# Mus musculus Znf568, Zinc finger protein 568

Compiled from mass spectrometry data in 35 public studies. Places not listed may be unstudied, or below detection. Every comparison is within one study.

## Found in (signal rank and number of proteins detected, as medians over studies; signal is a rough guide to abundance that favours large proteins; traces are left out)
- E0771 cells; #3000 of 6000 (1 study)
- embryonic stem cells; #2900 of 5700 (15 studies, middle half 2400 to 3200)
- primary myoblasts; #3100 of 5000 (2 studies, 2500 to 3600)
- embryo; #3300 of 5700 (1 study)
- MIN6 cells; #4000 of 8300 (1 study)
- gastruloids; #3200 of 5000 (1 study)
- anterior presomitic mesoderm; #4100 of 7500 (1 study)
- head; #3600 of 5800 (1 study)
- posterior presomitic mesoderm; #4200 of 7400 (1 study)
- B16-F10 cells; #4300 of 7400 (1 study)
- hepatoma cells; #4600 of 8600 (1 study)
- somites; #4400 of 7500 (1 study)
- pluripotent stem cells; #4400 of 7000 (1 study)
- muscle stem cells; #4500 of 6900 (1 study)
- Hepa 1-6 cells; #5200 of 7800 (1 study)

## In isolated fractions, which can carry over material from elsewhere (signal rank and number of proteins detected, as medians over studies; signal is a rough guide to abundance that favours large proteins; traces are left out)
- embryonic stem cells, nucleus; #1200 of 6700 (1 study)
- epiblast stem cells, chromatin; #1200 of 4000 (1 study)
- early differentiated embryonic stem cells, chromatin; #1200 of 4200 (1 study)
- embryonic stem cells, chromatin; #1800 of 7900 (1 study)

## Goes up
- mouse oocytes and preimplantation embryos; 8-cell embryo vs 4-cell embryo: quantified only in 8-cell (n=3)
- primary B cells from mouse lymph nodes; activated vs naive: quantified only in Activated control (n=3)
- mouse E14Tg2a embryonic stem cells; PD0325901 only (CHIR99021 withdrawn) for 3 days vs 2iL: 1.7x (n=3)
- mouse Hepa1-6 hepatoma cells; 6-AN/Cys@ZIF-8 (24 h) vs untreated: 2.1x (n=4)
- mouse embryonic fibroblast (MEF) cells; osmotic stress (sucrose 450 mosm/L, 24 h) vs control medium, both Bpgm knockdown: 4.1x (n=5)
- primary myoblasts isolated from mouse gastrocnemius muscle and expanded in culture; ERK inhibitor (24 h) vs DMSO: 4x (n=3)

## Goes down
- C2C12 mouse myotubes; T-cadherin siRNA vs control siRNA: 2.4x (n=4)
- mouse embryonic fibroblasts and early iPSC colonies during reprogramming with Yamanaka factors; CYLD-deficient vs wild-type, day 3 of reprogramming: quantified only in WT day 3 (n=3)
- mouse embryonic fibroblasts and early iPSC colonies during reprogramming with Yamanaka factors; CYLD-deficient vs wild-type, day 4 of reprogramming: quantified only in WT day 4 (n=3)
- ZFP143-FKBP knock-in E14 mouse embryonic stem cells; dTAG-V1 (24 h) vs DMSO: 2x (n=4)
- mouse embryonic stem cell-derived gastruloids; 72 h vs 0 h: 1.5x (n=3)
- mouse embryonic stem cell-derived gastruloids; 120 h vs 0 h: 1.9x (n=3)

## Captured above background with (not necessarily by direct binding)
- nuclear extracts of mouse embryonic stem cells incubated with beads; Klf2 pull-down vs control pull-down: 4.5x (n=2, technical repeats)
- ChIP pull-downs of crosslinked chromatin from mouse R1E embryonic stem cells; TRF2 ChIP vs IgG ChIP: quantified only in TRF2 ChIP (n=4)
- anti-KLF5 and control IgG immunoprecipitations from mouse trophoblast stem cells; KLF5 antibody pull-down vs IgG control: quantified only in TSC KLF5 (n=3)